Vitis vinifera VIT_03s0038g04680 NmrA-like domain-containing protein

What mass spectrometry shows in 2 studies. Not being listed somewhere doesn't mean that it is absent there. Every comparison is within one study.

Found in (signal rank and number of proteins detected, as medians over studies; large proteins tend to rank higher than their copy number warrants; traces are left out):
• berry mesocarp [#630 of 1400 (1 study)]
• leaf petiole (Vitis vinifera with Grapevine red blotch virus) [#1700 of 4000 (1 study)]
• leaf petiole [#1900 of 3900 (1 study)]